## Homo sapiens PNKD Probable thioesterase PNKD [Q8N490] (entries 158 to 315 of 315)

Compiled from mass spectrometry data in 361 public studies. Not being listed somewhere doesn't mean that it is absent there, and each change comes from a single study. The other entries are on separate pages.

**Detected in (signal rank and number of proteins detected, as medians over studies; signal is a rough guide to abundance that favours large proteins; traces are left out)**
- jejunal mucosa — no. 4200 of 6400 (1 study)
- HFFF-TERT fibroblasts (Homo sapiens with human cytomegalovirus) — no. 4000 of 5800 (1 study)
- CD34+ hematopoietic stem/progenitor cells — no. 4400 of 7000 (1 study)
- Kasumi-1 cells — no. 4000 of 5900 (1 study)
- 22Rv1 cells — no. 4100 of 6000 (3 studies, 1800 to 4800)
- induced pluripotent stem cells — no. 4700 of 7900 (4 studies, 2700 to 5400)
- Huh7 cells (Homo sapiens with MERS coronavirus) — no. 4400 of 6900 (1 study)
- GP2d cells — no. 4400 of 6700 (1 study)
- PC-3 cells — no. 4600 of 7500 (4 studies, 3700 to 5600)
- NCI-H2030 cells — no. 4200 of 6200 (1 study)
- U-937 cells — no. 4300 of 6500 (2 studies, 3800 to 4900)
- prefrontal cortex — no. 5000 of 8500 (1 study)
- EA.hy926 cells — no. 4800 of 7900 (2 studies, 3700 to 5900)
- ovarian clear cell carcinoma cells — no. 4200 of 6100 (1 study)
- HEK293 Flp-In cells — no. 5000 of 8400 (1 study)
- RKO cells — no. 4500 of 6700 (2 studies, 4100 to 4800)
- TT cells — no. 4900 of 8100 (1 study)
- Ramos cells — no. 4400 of 6600 (1 study)
- A375 cells — no. 4700 of 7400 (4 studies, 2800 to 5800)
- white matter — no. 4500 of 6900 (1 study)
- SNU-423 cells — no. 4500 of 6600 (1 study)
- metastatic pancreatic ductal adenocarcinoma tumor — no. 4600 of 7000 (1 study)
- LNCaP AI cells — no. 4500 of 6700 (1 study)
- KM12 cells — no. 4500 of 6700 (1 study)
- Huh7 cells (Homo sapiens with Severe acute respiratory syndrome coronavirus 2) — no. 4800 of 7600 (1 study)
- 1321N1 cells — no. 5800 of 11000 (1 study)
- lung adenocarcinoma cells — no. 4700 of 7100 (2 studies, 3400 to 5900)
- MEG-01 cells — no. 4800 of 7300 (2 studies, 4500 to 5000)
- jejunal enteroids — no. 4600 of 6700 (1 study)
- pancreatic tumor — no. 5100 of 8200 (2 studies, 5000 to 5100)
- prostate cancer cells — no. 5200 of 8400 (2 studies, 3700 to 6700)
- SW620 cells — no. 4800 of 7300 (2 studies, 4600 to 5100)
- iPSC-derived cardiac cells — no. 4700 of 6800 (1 study)
- KBM-7 cells — no. 4900 of 7500 (1 study)
- SU.86.86 cells — no. 5000 of 7900 (1 study)
- WM239A cells — no. 4800 of 7200 (1 study)
- H441 cells — no. 5000 of 7600 (1 study)
- IMR-90 cells — no. 4900 of 7500 (1 study)
- lentoid bodies — no. 5300 of 8700 (1 study)
- SW480 cells — no. 5100 of 7900 (5 studies, 3800 to 6000)
- blood outgrowth endothelial cells — no. 5300 of 8300 (1 study)
- kidney tubular epithelial cells — no. 5600 of 9200 (1 study)
- cholangiocytes — no. 5100 of 7500 (1 study)
- HT-29 cells — no. 5700 of 9100 (3 studies, 2400 to 6500)
- KYSE-270 cells — no. 5600 of 8300 (1 study)
- NCI-H929 cells — no. 5700 of 8500 (1 study)
- NCI-H660 cells — no. 6000 of 9500 (1 study)
- HaCaT cells — no. 5700 of 8400 (1 study)
- trophectoderm-like cells — no. 5800 of 8600 (1 study)
- LS180 cells — no. 6500 of 11000 (1 study)
- Flp-In T-REx 293 cells — no. 5700 of 8300 (1 study)
- PANC-1 cells — no. 5800 of 8400 (1 study)
- cardiac endothelial cells — no. 5800 of 8400 (1 study)
- ARPE-19 cells — no. 5800 of 8300 (1 study)
- DLD-1 cells — no. 6200 of 9300 (2 studies, 5900 to 6400)
- SNU-C5 cells (Homo sapiens with Escherichia coli) — no. 6400 of 9100 (1 study)

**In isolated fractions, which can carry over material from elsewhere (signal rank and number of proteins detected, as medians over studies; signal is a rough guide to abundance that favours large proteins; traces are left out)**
- K562 cells, lysosomal insoluble fraction — no. 220 of 3600 (1 study)
- induced pluripotent stem cells, mitochondria-enriched membranes — no. 570 of 3300 (1 study)
- HEK293T cells, mitochondria — no. 570 of 2700 (2 studies, 510 to 630)
- blood plasma, extracellular vesicles — no. 660 of 2700 (2 studies, 640 to 670)
- HCT116 cells, mitochondria — no. 670 of 2700 (1 study)
- Caco-2 cells, membranes — no. 780 of 2600 (1 study)
- MDA-MB-231 cells, membranes — no. 1000 of 4300 (1 study)
- SK-N-BE(2)-C cells, plasma membrane — no. 1200 of 4900 (1 study)
- neuroblastoma xenograft, plasma membrane — no. 1300 of 4500 (1 study)
- HEK293 cells, mitochondria — no. 1800 of 7000 (2 studies, 1500 to 2100)

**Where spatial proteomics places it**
- mitochondrion — NCI-H1975 cells, NCI-H727 cells, Flp-In 293 cells, MRC-5 cells, fibroblasts, HFFF2 cells, liver, iNeurons, iPSC-CMs

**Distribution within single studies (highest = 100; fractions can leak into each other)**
- MCF7 cells 100, SK-BR-3 cells 94, HCC1954 cells 67, HCC1187 cells 65, down to HCC1937 cells 53
- SUM185PE cells 100, MDA-MB-468 cells 65, MDA-MB-231 cells 41, HCC1599 cells 40, down to HCC2157 cells 26
- hepatocytes 100, Kupffer cells 15, hepatic stellate cells 4, liver sinusoidal endothelial cells 3
- ME-1 cells 100, NB4 cells 77, HL-60 cells 74, KG-1 cells 66, down to RS4;11 cells 21
- SK-MEL-3 cells 100, SK-MEL-1 cells 87, SH-4 cells 84, G-361 cells 69, down to A375 cells 26
- KARPAS-45 cells 100, MOLT-4 cells 71, A3 cells 69, MOLT-3 cells 67, down to NALL-1 cells 31
- MCF7 cells 100, K562 cells 60, NCI-H2030 cells 54, Jurkat cells 46, down to A431 cells 26
- LNCaP cells 100, MCF7 cells 45, GAMG cells 23, HepG2 cells 13, down to Jurkat cells 4
- MOLM-16 cells 100, NOMO-1 cells 26, K562 cells 16
- fractions of MDA-MB-231 cells: small extracellular vesicles 100, motile vesicles 68, blebbisomes 62, large extracellular vesicles 32

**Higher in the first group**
- vemurafenib (24 h) vs untreated — human A375 melanoma cells — 1.6x (n=3)
- nsp15 K290A EndoU mutant vs wild-type SARS-CoV-2 (72 h) — human stem cell-derived lung alveolar type II epithelial cells — 1.7x (n=3)
- colon tumour vs non-tumour mucosa — extracellular vesicles isolated from the interstitium of human colon tissue — 2.2x (n=10)
- differentiated cells vs stem cells — differentiated epithelial cells of human colon organoids grown in vitro vs stem cells of human colon organoids grown in vitro — 2.2x (n=3)
- Torin plus ATR inhibitor vs Torin alone — cultured human cells (FamB set) — 1.7x (n=4)
- STM METTL3 inhibitor vs DMSO — cultured human cells — 1.5x (n=4)
- rosiglitazone vs solvent control — adipocytes differentiated in culture from stromal vascular fraction cells of human subcutaneous adipose tissue — 4.8x (n=7)
- NDUFAF1 knockout vs wild type — human HEK293T cells — 1.5x (n=3)
- NDUFS2 knockout vs wild type — human HEK293T cells — 1.8x (n=3)
- TIMMDC1 knockout vs wild type — human HEK293T cells — 1.5x (n=3)
- replicative senescent vs proliferative — NP-40-insoluble fraction of human IMR90 lung fibroblasts — 1.6x (n=4)
- day 60 vs day 5 of maturation, wild type — human iPSC-derived cardiomyocytes — 5.6x (n=3)
- day 17 of differentiation vs day 0 — human induced pluripotent stem cells differentiated into keratinocytes in culture — 1.9x (n=5)
- day 11 of differentiation vs day 0 iPSCs — human Ff-I01 iPSCs differentiated into hepatocyte-like cells in 2D culture — 1.7x (n=3)
- day 13 of differentiation vs day 0 iPSCs — human Ff-I01 iPSCs differentiated into hepatocyte-like cells in 2D culture — 2.3x (n=3)
- day 17 of differentiation vs day 0 iPSCs — human Ff-I01 iPSCs differentiated into hepatocyte-like cells in 2D culture — 7.3x (n=2)
- day 21 of differentiation vs day 0 iPSCs — human Ff-I01 iPSCs differentiated into hepatocyte-like cells in 2D culture — 6.6x (n=3)
- ATP6V1E1 knockdown vs non-targeting control — lysosomes isolated by Lyso-IP from human K562 CRISPRi cells (total lysosomal extract) — 1.3x (n=3)
- 10 nM R1881 vs ethanol vehicle — human LNCaP cells grown in charcoal-stripped serum medium — 3.5x (n=3)
- CL1-5 cell line vs CL1-0 cell line — membrane proteins from human lung adenocarcinoma cell lines — quantified only in CL1-5 (n=3)
- palbociclib (7 days) vs DMSO, in serum-containing medium — human MDA-MB-231 breast cancer cells — 1.6x (n=2)
- CAF-induced MDSC vs immature dendritic cells — monocyte-derived myeloid cells from healthy human blood donors — 2.6x (n=3)
- sotorasib plus JWJ-01-306 vs sotorasib alone (5 days) — human pancreatic ductal adenocarcinoma cells — 3.3x (n=3)
- 500 nM brequinar (7 days) vs DMSO — human PaTu-8902 pancreatic cancer cells — 1.6x (n=3)
- 5 uM brequinar (24 h) vs DMSO — human PaTu-8988T pancreatic cancer cells — 1.5x (n=3)
- STAU1 knockdown vs control — human RD embryonal rhabdomyosarcoma cells — 1.8x (n=3)
- rosiglitazone vs DMSO (8 days) — in vitro differentiated human SGBS adipocytes — 2.2x (n=3)
- long-term endurance training vs untrained, in men — vastus lateralis skeletal muscle of adult men — 1.4x (n=9)
- SW620 vs SW480 cells — human SW620 colorectal adenocarcinoma cells vs human SW480 colorectal adenocarcinoma cells — 1.3x (n=3)
- PMA-differentiated M0 macrophages vs undifferentiated THP-1 monocytes — PMA-differentiated human THP-1 macrophages vs human THP-1 cells — 3x (n=3)
- chloroquine vs untreated — small extracellular vesicles from human triple-negative breast cancer cells — 1.5x (n=3)
- chloroquine vs untreated, both in MAP1LC3B knockout — small extracellular vesicles from human triple-negative breast cancer cells — 1.8x (n=2)
- TBXT-inhibiting DARPin D4 vs control DARPin E3_5, both with non-targeting sgRNA — human UM-Chor1 chordoma cells expressing Cas9 — 1.7x (n=3)
- 1 nM R1881 for 28 h vs DMSO — human VCaP prostate cancer cells after 2 days in hormone-deprived medium — 1.7x (n=3)

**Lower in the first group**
- PeS-9 (4 µM, 48 h) vs DMSO vehicle — human 22Rv1 prostate cancer cells — 1.9x (n=3)
- osteogenic induction for 14 days vs growth medium (day 0), mock control cells — human ASC/TERT1 adipose-derived mesenchymal stem cells carrying an empty vector — 2x (n=3)
- EBV infection (2 days) vs uninfected — primary B cells isolated from human peripheral blood and cultured — 1.8x (n=3)
- BI03058451 (1 µM, 24 h) vs DMSO — human HEK293 cells — 1.4x (n=3)
- cycloheximide (100 µg/ml, 24 h) vs DMSO — human HEK293 cells — 1.5x (n=3)
- MG132 vs DMSO in complete medium — human HEK293T cells — 1.8x (n=4)
- elesclomol with CuCl2 vs vehicle (DMSO) — human HT-1080 fibrosarcoma cells — 1.4x (n=3)
- serum starvation (0.01% FBS, 1 day) vs complete medium — proliferative early-passage human IMR90 lung fibroblasts — 2x (n=3)
- lesional psoriasis skin vs healthy control skin — laser-microdissected inner epidermis (excluding stratum corneum) of human skin biopsies — 1.6x (n=8)
- passage 0 vs day 17 of differentiation — human induced pluripotent stem cells differentiated into keratinocytes in culture — 1.9x (n=5)
- day 7 of neuronal differentiation vs undifferentiated iPSCs — human KOLF2.1J iPSCs differentiated into neurons in culture — quantified only in day 0 (n=5)
- day 14 of neuronal differentiation vs undifferentiated iPSCs — human KOLF2.1J iPSCs differentiated into neurons in culture — quantified only in day 0 (n=5)
- day 21 of neuronal differentiation vs undifferentiated iPSCs — human KOLF2.1J iPSCs differentiated into neurons in culture — quantified only in day 0 (n=5)
- chronic BRAF-inhibitor resistant vs parental, both DMSO-treated — human K029A melanoma cells — 1.3x (n=3)
- MALAT1 knockdown vs negative control — human LM3 hepatocellular carcinoma cells — 2x (n=3)
- day 15 of differentiation vs day 0, wild type — human LUHMES cells differentiated towards neurons in culture — 2.5x (n=3)
- co-culture with neural progenitor cells vs spheroids alone — human MCF-7 breast cancer cells FACS-sorted from 3D spheroids — 2.4x (n=4)
- long-term estrogen-deprived (LTED) cells in their own estrogen-free medium vs parental cells in normal medium — human MCF7 breast cancer cells — 2.5x (n=3)
- long-term estrogen deprivation vs parental regular medium — human MCF7 breast cancer cells — 1.8x (n=3)
- CPYPP (10 µM, 24 h) vs untreated — human MDA-MB-435 cells — 2.2x (n=2)
- interferon gamma (M1 polarisation) vs M-CSF-only control — surface proteins of human monocyte-derived macrophages differentiated in culture from CD14+ blood monocytes — 2.1x (n=2)
- interleukin-4 (M2a polarisation) vs M-CSF-only control — surface proteins of human monocyte-derived macrophages differentiated in culture from CD14+ blood monocytes — 4.1x (n=2)
- MEK inhibitor (72 h) vs DMSO — human high-grade serous ovarian cancer cells — quantified only in DMSO (n=3)
- Semliki Forest virus infection vs mock — human THP-1 cells — 1.8x (n=4)

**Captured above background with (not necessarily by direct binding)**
- HA-SARS-CoV-2 ORF3 pull-down vs control pull-down — anti-HA pull-downs from human A549 cells expressing HA-tagged viral proteins — 2.8x (n=4)
- COX4-Flag pull-down vs COA7 knockout control — anti-FLAG pull-downs from human cultured cells — 4.5x (n=3)
- TMEM126A-Flag pull-down vs wild-type control, digitonin — anti-FLAG pull-downs from human cultured cells — 4.3x (n=3)
- NDUFA9 pull-down vs mitochondrial-targeted control, empty vector, DMSO — streptavidin pull-downs of mitochondrial fractions from human cultured cells expressing TurboID (BF) fusions — 3.2x (n=3)
- ATP5A pull-down vs mitochondrial-targeted control, empty vector, DMSO — streptavidin pull-downs of mitochondrial fractions from human cultured cells expressing TurboID (BF) fusions — 2x (n=3)
- wild-type Sec61b pull-down vs control pull-down — Sec61b pull-downs from human HEK293 cells — quantified only in Sec61b WT (n=2)
- wild-type Sec61b pull-down with ER stress-inducing drug vs control pull-down — Sec61b pull-downs from human HEK293 cells — quantified only in Sec61b WT + drug (n=2)
- SLC6A8 wild-type pull-down vs GFP alone — Strep-Tactin pull-downs from human HEK293 Jump-In cells expressing Strep-HA tagged bait — 14x (n=2)
- EGFP-MAST1 truncation mast27 pull-down vs EGFP alone — GFP-Trap pull-downs from human HEK293 cells overexpressing EGFP-tagged constructs — 9x (n=3)
- EGFP-MAST1 truncation mast116 pull-down vs EGFP alone — GFP-Trap pull-downs from human HEK293 cells overexpressing EGFP-tagged constructs — 9.7x (n=3)
- EGFP-MAST1 truncation mast168 pull-down vs EGFP alone — GFP-Trap pull-downs from human HEK293 cells overexpressing EGFP-tagged constructs — 11x (n=3)
- Af1521 beads vs empty beads, with wild-type PARP14 expressed — Af1521 macrodomain pull-downs from human HEK293T cells expressing YFP-PARP14 vs empty control-bead pull-downs from human HEK293T cells expressing YFP-PARP14 — 5.3x (n=5, technical repeats)
- Af1521 beads vs empty beads, with macrodomain 1 mutant PARP14 expressed — Af1521 macrodomain pull-downs from human HEK293T cells expressing YFP-PARP14 vs empty control-bead pull-downs from human HEK293T cells expressing YFP-PARP14 — 5.7x (n=5, technical repeats)
- single-stranded DNA oligomer 034 pull-down vs beads only — lysates of interferon-treated, differentiated HBV-replicating HepG2H1.3 cells, pulled down with streptavidin beads — 2.2x (n=4)
- FRMD3-V5 anti-V5 pull-down vs empty vector anti-V5 pull-down — anti-V5 immunoprecipitates from human HK-2 cells overexpressing FRMD3-V5 vs anti-V5 immunoprecipitates from human HK-2 cells transduced with empty vector — quantified only in FRMD3-V5 IP (n=3)
- mEGFP-SEC22B pull-down vs mEGFP alone pull-down — GFP-Trap pull-downs from lentivirally transduced human HUVECs — quantified only in SEC22B-GFP (n=3)
- GFP-VPS4a pull-down vs GFP control pull-down — anti-GFP pull-downs from human U2OS cells — quantified only in VPS4a bait (n=3)

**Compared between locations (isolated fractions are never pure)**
- milk fat globule membrane fraction vs intact milk fat globules — washed milk fat globules from human breast milk — 3.2x higher (n=12)
- immune-enriched vs tumor-enriched cellular neighborhood — archival FFPE triple-negative breast cancer tissue, laser-microdissected cellular neighborhoods — 2.1x higher (n=4)
- membrane/organelle fraction vs cytosol, resting cells — Homo sapiens CD4+ T cells — 8.3x higher (n=3)
- hepatic stellate cells vs hepatocytes — Homo sapiens — 24x lower (n=3)
- HepG2 cells vs PH5CH hepatocytes — Homo sapiens — 3.6x higher (n=3)
- liver sinusoidal endothelial cells vs hepatocytes — Homo sapiens — 38x lower (n=3)